## Plasma cationic metabolites in high-fat-diet versus normal-diet C57BL/6 mice

C57BL/6 mice received a high-fat diet or a normal diet for two months before plasma collection. Cationic metabolites were measured by capillary electrophoresis time-of-flight mass spectrometry. Purified high-fat diets differ from chow not only in fat but also in plant-derived components and choline sources.

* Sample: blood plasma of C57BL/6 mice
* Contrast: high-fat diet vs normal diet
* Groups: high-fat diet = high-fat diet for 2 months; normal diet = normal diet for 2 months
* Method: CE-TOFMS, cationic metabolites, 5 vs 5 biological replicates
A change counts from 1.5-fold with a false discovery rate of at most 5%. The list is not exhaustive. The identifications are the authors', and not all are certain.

Of 77 compounds compared, 1 was higher and 7 lower in “high-fat diet” than in “normal diet”.

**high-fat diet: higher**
metabolite,factor
2-Aminoadipic acid,1.7×

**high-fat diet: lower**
compound,factor
Trimethylamine N-oxide,9.2×
gamma-Butyrobetaine,2×
Betaine,1.6×
Pipecolic acid,1.6×
N6-Acetyllysine,1.5×

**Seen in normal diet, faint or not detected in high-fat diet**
compound,replicates detected
Proline betaine,5/5
Trigonelline,5/5

Trimethylamine N-oxide falls most strongly, together with several betaines. Proline betaine and trigonelline, which come mainly from plant foods, were not detected on the high-fat diet. This points to the removal of plant ingredients from the diet as well as to the added fat.